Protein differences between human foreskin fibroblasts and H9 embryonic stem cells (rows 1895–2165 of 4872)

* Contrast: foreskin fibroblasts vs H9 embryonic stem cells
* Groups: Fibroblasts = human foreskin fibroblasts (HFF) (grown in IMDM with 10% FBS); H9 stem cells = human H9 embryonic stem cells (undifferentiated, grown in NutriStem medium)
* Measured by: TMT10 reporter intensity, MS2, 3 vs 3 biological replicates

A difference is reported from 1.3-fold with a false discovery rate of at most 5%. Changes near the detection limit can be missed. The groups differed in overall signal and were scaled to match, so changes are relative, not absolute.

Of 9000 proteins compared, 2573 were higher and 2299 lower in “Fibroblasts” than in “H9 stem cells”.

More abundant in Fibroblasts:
PLXND1 (Plexin-D1): 2.1x, q=7e-07; FHL1 (Four and a half LIM domains protein 1): 2.1x, q=7e-09; RTN4 (Reticulon): 2.1x, q=2e-07; SLC49A4 (Solute carrier family 49 member 4): 2.1x, q=8e-05; ITSN2 (Intersectin-2): 2.1x, q=4e-08; COMMD5 (COMM domain-containing protein 5): 2.1x, q=7e-07; TCEAL3/TCEAL6 (Transcription elongation factor A protein-like 3): 2.1x, q=4e-05; ATP13A3 (Polyamine-transporting ATPase 13A3): 2.1x, q=1e-06; KIAA0586 (Protein TALPID3): 2.1x, q=7e-06; PROCR (Endothelial protein C receptor): 2.1x, q=0.0003; FBXW2 (F-box/WD repeat-containing protein 2): 2.1x, q=0.0001; SIGMAR1 (Sigma non-opioid intracellular receptor 1): 2.1x, q=8e-08; EPS8L2 (Epidermal growth factor receptor kinase substrate 8-like protein 2): 2.1x, q=8e-09; GPX7 (Glutathione peroxidase 7): 2.1x, q=7e-09; MAPK8IP3 (C-Jun-amino-terminal kinase-interacting protein 3): 2.1x, q=1e-05; SYNJ1 (Synaptojanin-1): 2.1x, q=3e-08; HDLBP (Vigilin): 2.1x, q=8e-09; ITPR3 (Inositol 1,4,5-trisphosphate-gated calcium channel ITPR3): 2.1x, q=8e-09; FLII (Protein flightless-1 homolog): 2.1x, q=8e-09; GSTM2 (Glutathione S-transferase Mu 2): 2.1x, q=1e-08; ARHGEF28 (Rho guanine nucleotide exchange factor 28): 2.1x, q=0.0004; MOB3A (MOB kinase activator 3A): 2.1x, q=9e-09; OSBPL5 (Oxysterol-binding protein-related protein 5): 2.1x, q=9e-08; DCK (Deoxycytidine kinase): 2.1x, q=4e-08; PDE4DIP (Myomegalin): 2.1x, q=1e-08; GOLIM4 (Golgi integral membrane protein 4): 2.1x, q=7e-09.
SGSH (N-sulphoglucosamine sulphohydrolase): 2.1x, q=4e-07; PPIB (Peptidyl-prolyl cis-trans isomerase B): 2.1x, q=7e-09; HAGH (Hydroxyacylglutathione hydrolase, mitochondrial): 2.1x, q=9e-09; KATNAL1 (Katanin p60 ATPase-containing subunit A-like 1): 2.1x, q=4e-08; STARD3 (StAR-related lipid transfer protein 3): 2.1x, q=0.0003; STEAP2 (Metalloreductase STEAP2): 2.1x, q=1e-05; MGAT1 (Alpha-1,3-mannosyl-glycoprotein 2-beta-N-acetylglucosaminyltransferase): 2.1x, q=2e-08; ZNF3 (Zinc finger protein 3): 2.1x, q=1e-05; RAI14 (Ankycorbin): 2x, q=9e-09; SMARCA2 (SWI/SNF-related matrix-associated actin-dependent regulator of chromatin subfamily A member 2): 2x, q=2e-08; MYO1B (Unconventional myosin-Ib): 2x, q=1e-08; CANT1 (Soluble calcium-activated nucleotidase 1): 2x, q=9e-09; H7C417 (CRAL-TRIO domain-containing protein): 2x, q=5e-07; GABARAPL1 (Gamma-aminobutyric acid receptor-associated protein-like 1): 2x, q=2e-07; MLKL (Mixed lineage kinase domain-like protein): 2x, q=6e-08; ITFG1 (T-cell immunomodulatory protein): 2x, q=3e-07; HEMK2 (Methyltransferase HEMK2): 2x, q=5e-08; MAP1LC3A (Microtubule-associated protein 1 light chain 3 alpha): 2x, q=6e-07; TPD52 (Tumor protein D52): 2x, q=3e-06; UBE2J1 (Ubiquitin-conjugating enzyme E2 J1): 2x, q=4e-08; SLC35C1 (GDP-fucose transporter 1): 2x, q=1e-05; PRKCH (Protein kinase C eta type): 2x, q=9e-07; MSRA (Mitochondrial peptide methionine sulfoxide reductase): 2x, q=8e-09; CBX6 (Chromobox protein homolog 6): 2x, q=1e-07; NPR2 (Atrial natriuretic peptide receptor 2): 2x, q=1e-07; CDKN2A (Cyclin-dependent kinase inhibitor 2A): 2x, q=0.003.
PANK3 (Pantothenate kinase 3): 2x, q=2e-06; KDELR1/KDELR2 (ER lumen protein-retaining receptor 1): 2x, q=2e-08; LDHA (L-lactate dehydrogenase A chain): 2x, q=1e-06; RBMS1 (RNA-binding motif, single-stranded-interacting protein 1): 2x, q=8e-09; DCAKD (Dephospho-CoA kinase domain-containing protein): 2x, q=6e-08; GUK1 (Guanylate kinase): 2x, q=5e-07; RHBDF1 (Inactive rhomboid protein 1): 2x, q=3e-07; TRIO (Triple functional domain protein): 2x, q=1e-08; SERPINB1 (Leukocyte elastase inhibitor): 2x, q=1e-08; DHRS7 (Dehydrogenase/reductase SDR family member 7): 2x, q=8e-09; HP1BP3 (Heterochromatin protein 1-binding protein 3): 2x, q=1e-08; TMX4 (Thioredoxin-related transmembrane protein 4): 2x, q=1e-05; LMOD1 (Leiomodin-1): 2x, q=1e-08; KIF5B (Kinesin-1 heavy chain): 2x, q=1e-08; NMNAT1 (Nicotinamide/nicotinic acid mononucleotide adenylyltransferase 1): 2x, q=6e-08; TBL2 (Transducin beta-like protein 2): 2x, q=9e-09; MGAT2 (Alpha-1,6-mannosyl-glycoprotein 2-beta-N-acetylglucosaminyltransferase): 2x, q=0.0004; CRELD2 (Protein disulfide isomerase CRELD2): 2x, q=7e-07; STX10 (Syntaxin-10): 2x, q=4e-06; STAT1 (Signal transducer and activator of transcription 1-alpha/beta): 2x, q=1e-08; LACTB (Serine beta-lactamase-like protein LACTB, mitochondrial): 2x, q=2e-07; BPNT2 (Golgi-resident adenosine 3',5'-bisphosphate 3'-phosphatase): 2x, q=2e-08; COPS7A (COP9 signalosome complex subunit 7a): 2x, q=2e-08; SCAMP4 (Secretory carrier-associated membrane protein 4): 2x, q=4e-07; NFATC4 (Nuclear factor of activated T-cells, cytoplasmic 4): 2x, q=2e-08; KLHL21 (Kelch-like protein 21): 2x, q=0.001.
CALCOCO2 (Calcium-binding and coiled-coil domain-containing protein 2): 2x, q=1e-08; PPP1R7 (Protein phosphatase 1 regulatory subunit 7): 2x, q=1e-08; CDH2 (Cadherin-2): 2x, q=1e-08; CASP8 (Caspase-8): 2x, q=2e-06; TSPAN4 (Tetraspanin-4): 2x, q=1e-07; SNX3 (Sorting nexin-3): 2x, q=1e-08; ST3GAL1 (CMP-N-acetylneuraminate-beta-galactosamide-alpha-2,3-sialyltransferase 1): 2x, q=4e-06; IFITM3 (Interferon-induced transmembrane protein 3): 2x, q=3e-06; ARHGEF17 (Rho guanine nucleotide exchange factor 17): 2x, q=5e-07; H6PD (GDH/6PGL endoplasmic bifunctional protein): 2x, q=1e-08; BIN3 (Bridging integrator 3): 2x, q=6e-08; GMPR (GMP reductase 1): 2x, q=4e-06; COMMD6 (COMM domain-containing protein 6): 2x, q=1e-08; SNTB2 (Beta-2-syntrophin): 2x, q=1e-08; USP16 (Ubiquitin carboxyl-terminal hydrolase 16): 2x, q=1e-08; LRCH1 (Leucine-rich repeat and calponin homology domain-containing protein 1): 2x, q=5e-07; PLCD1 (1-phosphatidylinositol 4,5-bisphosphate phosphodiesterase delta-1): 2x, q=1e-08; ARHGAP1 (Rho GTPase-activating protein 1): 2x, q=1e-08; NOG (Noggin): 2x, q=1e-06; CUEDC1 (CUE domain-containing protein 1): 2x, q=0.0001; EML3 (Echinoderm microtubule-associated protein-like 3): 2x, q=1e-08; IRS2 (Insulin receptor substrate 2): 2x, q=7e-08; CDC42EP1 (Cdc42 effector protein 1): 2x, q=2e-07; BGN (Biglycan): 2x, q=5e-08; MDFIC (MyoD family inhibitor domain-containing protein): 2x, q=7e-08; ERLEC1 (Endoplasmic reticulum lectin 1): 2x, q=1e-08.
SPR (Sepiapterin reductase): 2x, q=4e-08; CHMP3 (Charged multivesicular body protein 3): 2x, q=4e-07; SH3RF1 (E3 ubiquitin-protein ligase SH3RF1): 2x, q=2e-08; SRPRB (Signal recognition particle receptor subunit beta): 2x, q=1e-08; HSD17B11 (Estradiol 17-beta-dehydrogenase 11): 2x, q=2e-08; SMARCD3 (SWI/SNF-related matrix-associated actin-dependent regulator of chromatin subfamily D member 3): 2x, q=2e-07; SSX2IP (Afadin- and alpha-actinin-binding protein): 2x, q=3e-05; TNRC6A (Trinucleotide repeat-containing gene 6A protein): 2x, q=5e-07; ALDH1A3 (Retinaldehyde dehydrogenase 3): 2x, q=4e-07; SNX25 (Sorting nexin-25): 2x, q=2e-05; P3H3 (Prolyl 3-hydroxylase 3): 2x, q=1e-08; LIMS3 (LIM and senescent cell antigen-like-containing domain protein): 2x, q=3e-07; ARHGAP31 (Rho GTPase-activating protein 31): 2x, q=2e-05; NAGA (Alpha-N-acetylgalactosaminidase): 2x, q=4e-07; FCGRT (IgG receptor FcRn large subunit p51): 2x, q=0.0001; CAMK1 (Calcium/calmodulin-dependent protein kinase type 1): 2x, q=6e-08; PSME1 (Proteasome activator complex subunit 1): 2x, q=2e-08; SYNJ2 (Synaptojanin-2): 2x, q=1e-08; PKM (Pyruvate kinase PKM): 2x, q=1e-08; ZNF800 (Zinc finger protein 800): 2x, q=2e-05; WASH3P/WASH2P/WASHC1 (Putative WAS protein family homolog 3): 2x, q=1e-08; SORBS3 (Vinexin): 2x, q=2e-08; UBA7 (Ubiquitin-like modifier-activating enzyme 7): 2x, q=6e-07; CCDC50 (Coiled-coil domain-containing protein 50): 2x, q=1e-08; TAP2 (Antigen peptide transporter 2): 2x, q=7e-07; VKORC1 (Vitamin K epoxide reductase complex subunit 1): 2x, q=1e-08.
NPC1 (NPC intracellular cholesterol transporter 1): 2x, q=1e-08; NIN (Ninein): 2x, q=1e-06; GLS (Glutaminase kidney isoform, mitochondrial): 2x, q=1e-08; RER1 (Protein RER1): 2x, q=2e-07; WASHC2A (WASH complex subunit 2A): 2x, q=1e-08; ERGIC3 (Endoplasmic reticulum-Golgi intermediate compartment protein 3): 2x, q=1e-08.

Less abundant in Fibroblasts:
H7C0C1 (ATP synthase peripheral stalk subunit OSCP, mitochondrial): 1.6x, q=9e-05; ZNF90 (Zinc finger protein 90): 1.6x, q=2e-06; HACL1 (2-hydroxyacyl-CoA lyase 1): 1.6x, q=1e-07; POLD2 (DNA polymerase delta subunit 2): 1.6x, q=1e-07; OGFOD1 (Prolyl 3-hydroxylase OGFOD1): 1.6x, q=5e-07; TARBP1 (tRNA (guanosine(18)-2'-O)-methyltransferase TARBP1): 1.6x, q=0.0002; AHCY (Adenosylhomocysteinase): 1.6x, q=1e-07; CLDN10 (Claudin-10): 1.6x, q=0.0001; PGAM5 (Serine/threonine-protein phosphatase PGAM5, mitochondrial): 1.6x, q=2e-07; KDR (Vascular endothelial growth factor receptor 2): 1.6x, q=0.0009; RBMX (RNA-binding motif protein, X chromosome): 1.6x, q=1e-07; NT5DC2 (5'-nucleotidase domain-containing protein 2): 1.6x, q=1e-07; H2AX (Histone H2AX): 1.6x, q=1e-07; EDARADD (Ectodysplasin-A receptor-associated adapter protein): 1.6x, q=0.0004; COQ8A (Atypical kinase COQ8A, mitochondrial): 1.6x, q=6e-07; MRPS6 (Small ribosomal subunit protein bS6m): 1.6x, q=1e-07; RGPD3 (RanBP2-like and GRIP domain-containing protein 3): 1.6x, q=2e-07; FOXO4 (Forkhead box protein O4): 1.6x, q=8e-05.
RMI2 (RecQ-mediated genome instability protein 2): 1.6x, q=1e-06; U2SURP (U2 snRNP-associated SURP motif-containing protein): 1.6x, q=9e-08; KCNN2 (Small conductance calcium-activated potassium channel protein 2): 1.6x, q=8e-06; ARHGAP4 (Rho GTPase-activating protein 4): 1.6x, q=0.002; MSI1 (RNA-binding protein Musashi homolog 1): 1.6x, q=1e-07; NOP53 (Ribosome biogenesis protein NOP53): 1.6x, q=2e-07; COL18A1 (Collagen alpha-1(XVIII) chain): 1.6x, q=8e-07; SULT1A1 (Sulfotransferase 1A1): 1.6x, q=4e-05; RPA1 (Replication protein A 70 kDa DNA-binding subunit): 1.6x, q=3e-07; COBL (Protein cordon-bleu): 1.6x, q=0.0005; MED16 (Mediator of RNA polymerase II transcription subunit 16): 1.6x, q=1e-07; HSD17B7 (3-keto-steroid reductase/17-beta-hydroxysteroid dehydrogenase 7): 1.6x, q=1e-07; PYM1 (Partner of Y14 and mago): 1.6x, q=1e-07; RBBP4 (Histone-binding protein RBBP4): 1.6x, q=1e-07; POLR3E (DNA-directed RNA polymerase III subunit RPC5): 1.6x, q=9e-08; ARID3A (AT-rich interactive domain-containing protein 3A): 1.6x, q=5e-07; RRP1 (Ribosomal RNA processing protein 1 homolog A): 1.6x, q=1e-07; ZNF430 (Zinc finger protein 430): 1.6x, q=4e-05.
TDP1 (Tyrosyl-DNA phosphodiesterase 1): 1.6x, q=2e-07; MIEF2 (Mitochondrial dynamics protein MID49): 1.6x, q=0.0002; UPF3B (Regulator of nonsense transcripts 3B): 1.6x, q=4e-07; PDE3B (cGMP-inhibited 3',5'-cyclic phosphodiesterase 3B): 1.6x, q=0.02; NUDT21 (Cleavage and polyadenylation specificity factor subunit 5): 1.6x, q=1e-07; WDR74 (WD repeat-containing protein 74): 1.6x, q=1e-06; YARS2 (Tyrosine--tRNA ligase, mitochondrial): 1.6x, q=1e-07; ZNF219 (Zinc finger protein 219): 1.6x, q=9e-07; SHTN1 (Shootin-1): 1.6x, q=1e-07; LARS1 (Leucine--tRNA ligase, cytoplasmic): 1.6x, q=1e-07; ELOVL6 (Very long chain fatty acid elongase 6): 1.6x, q=0.002; MTREX (Exosome RNA helicase MTR4): 1.6x, q=1e-07; NUDCD2 (NudC domain-containing protein 2): 1.6x, q=1e-06; MRPL43 (Large ribosomal subunit protein mL43): 1.6x, q=2e-07; GDF3 (Growth/differentiation factor 3): 1.6x, q=0.009; USP1 (Ubiquitin carboxyl-terminal hydrolase 1): 1.6x, q=2e-05; HMGB1/HMGB1P1 (High mobility group protein B1): 1.6x, q=2e-06; USP48 (Ubiquitin carboxyl-terminal hydrolase 48): 1.6x, q=1e-07.
RBPJ (Recombining binding protein suppressor of hairless): 1.6x, q=1e-07; RNF138 (E3 ubiquitin-protein ligase RNF138): 1.6x, q=1e-05; CENPK (Centromere protein K): 1.6x, q=1e-06; MED22 (Mediator of RNA polymerase II transcription subunit 22): 1.6x, q=2e-05; TAF1C (TATA box-binding protein-associated factor RNA polymerase I subunit C): 1.6x, q=3e-06; SFN (14-3-3 protein sigma): 1.6x, q=7e-07; TMEFF1 (Tomoregulin-1): 1.6x, q=3e-07; DHX15 (ATP-dependent RNA helicase DHX15): 1.6x, q=1e-07; BAZ2A (Bromodomain adjacent to zinc finger domain protein 2A): 1.6x, q=1e-07; NINL (Ninein-like protein): 1.6x, q=7e-06; PDCD11 (Protein RRP5 homolog): 1.6x, q=1e-07; NPM1 (Nucleophosmin): 1.6x, q=1e-07; CCNK (Cyclin-K): 1.6x, q=2e-07; MMTAG2 (Multiple myeloma tumor-associated protein 2): 1.6x, q=1e-06; KEAP1 (Kelch-like ECH-associated protein 1): 1.6x, q=1e-07; FSBP (Fibrinogen silencer-binding protein): 1.6x, q=9e-05; ZCCHC9 (Zinc finger CCHC domain-containing protein 9): 1.6x, q=1e-06; TRMT10A (tRNA methyltransferase 10 homolog A): 1.6x, q=4e-06.
ACAA2 (3-ketoacyl-CoA thiolase, mitochondrial): 1.6x, q=1e-07; GOLPH3L (Golgi phosphoprotein 3-like): 1.6x, q=2e-06; CSNK2A1/CSNK2A3 (Casein kinase II subunit alpha): 1.6x, q=1e-07; AP1S2 (AP-1 complex subunit sigma-2): 1.6x, q=1e-06; HNRNPL (Heterogeneous nuclear ribonucleoprotein L): 1.6x, q=1e-07; SLC16A10 (Monocarboxylate transporter 10): 1.6x, q=3e-06; KAT7 (Histone acetyltransferase KAT7): 1.6x, q=2e-07; ZNF740 (Zinc finger protein 740): 1.6x, q=9e-06; RBM15 (RNA-binding protein 15): 1.6x, q=2e-07; BRINP1 (BMP/retinoic acid-inducible neural-specific protein 1): 1.6x, q=8e-06; SRSF3 (Serine/arginine-rich splicing factor 3): 1.6x, q=4e-07; CWC22 (Pre-mRNA-splicing factor CWC22 homolog): 1.6x, q=1e-07; CETN3 (Centrin-3): 1.6x, q=2e-06; ZNF708 (Zinc finger protein 708): 1.6x, q=0.0003; TRUB2 (Pseudouridylate synthase TRUB2, mitochondrial): 1.6x, q=1e-05; H1-2 (Histone H1.2): 1.6x, q=1e-06; TPX2 (Targeting protein for Xklp2): 1.6x, q=1e-07; ALG6 (Dolichyl pyrophosphate Man9GlcNAc2 alpha-1,3-glucosyltransferase): 1.6x, q=2e-07.
HNRNPU (Heterogeneous nuclear ribonucleoprotein U): 1.6x, q=2e-07; CLYBL (Citramalyl-CoA lyase, mitochondrial): 1.6x, q=6e-07; RANBP2 (E3 SUMO-protein ligase RanBP2): 1.6x, q=4e-07; CHAC2 (Glutathione-specific gamma-glutamylcyclotransferase 2): 1.6x, q=2e-06; SHANK2 (SH3 and multiple ankyrin repeat domains protein 2): 1.6x, q=1e-06; SORD (Sorbitol dehydrogenase): 1.6x, q=2e-07; NOP16 (Nucleolar protein 16): 1.6x, q=1e-06; HNRNPF (Heterogeneous nuclear ribonucleoprotein F): 1.6x, q=1e-07; THRAP3 (Thyroid hormone receptor-associated protein 3): 1.6x, q=2e-07; TAF9B (Transcription initiation factor TFIID subunit 9B): 1.6x, q=1e-06; TIMELESS (Protein timeless homolog): 1.6x, q=5e-07; NEDD4L (E3 ubiquitin-protein ligase NEDD4-like): 1.6x, q=2e-07; RFWD3 (E3 ubiquitin-protein ligase RFWD3): 1.6x, q=0.0002; SEPTIN10 (Septin-10): 1.6x, q=5e-07; CASP3 (Caspase-3): 1.6x, q=1e-07; L3MBTL2 (Lethal(3)malignant brain tumor-like protein 2): 1.6x, q=1e-06; NCOA2 (Nuclear receptor coactivator 2): 1.6x, q=2e-07; TMA16 (Translation machinery-associated protein 16): 1.6x, q=2e-07.
SFPQ (Splicing factor, proline- and glutamine-rich): 1.6x, q=2e-07; AGO1 (Protein argonaute-1): 1.6x, q=1e-07; SMC1A (Structural maintenance of chromosomes protein 1A): 1.6x, q=1e-07; PPM1H (Protein phosphatase 1H): 1.6x, q=3e-07; NIFK (MKI67 FHA domain-interacting nucleolar phosphoprotein): 1.6x, q=2e-06; GAB1 (GRB2-associated-binding protein 1): 1.6x, q=9e-06; FUS (RNA-binding protein FUS): 1.6x, q=1e-07; MPP2 (MAGUK p55 subfamily member 2): 1.6x, q=5e-07; WBP11 (WW domain-binding protein 11): 1.6x, q=2e-07; WDR43 (WD repeat-containing protein 43): 1.6x, q=5e-07; VIL1 (Villin-1): 1.6x, q=2e-07; PKP3 (Plakophilin-3): 1.6x, q=0.0001; MYO5C (Unconventional myosin-Vc): 1.6x, q=1e-07; ZNF691 (Zinc finger protein 691): 1.6x, q=4e-05; MRPL14 (Large ribosomal subunit protein uL14m): 1.6x, q=2e-06; ISG20L2 (Interferon-stimulated 20 kDa exonuclease-like 2): 1.6x, q=2e-07; CLU (Clusterin): 1.6x, q=2e-07; WRN (Bifunctional 3'-5' exonuclease/ATP-dependent helicase WRN): 1.6x, q=2e-07.
ANP32E (Acidic leucine-rich nuclear phosphoprotein 32 family member E): 1.6x, q=2e-06; SLC7A5 (Large neutral amino acids transporter small subunit 1): 1.6x, q=7e-07; NUP133 (Nuclear pore complex protein Nup133): 1.6x, q=4e-07; LGALS3BP (Galectin-3-binding protein): 1.6x, q=4e-07; SMAD4 (Mothers against decapentaplegic homolog 4): 1.6x, q=2e-07; POLR2J (DNA-directed RNA polymerase II subunit RPB11-a): 1.6x, q=6e-07; DSC2 (Desmocollin-2): 1.6x, q=2e-07; MRPL49 (Large ribosomal subunit protein mL49): 1.6x, q=2e-07; TUBB2A (Tubulin beta-2A chain): 1.6x, q=1e-07.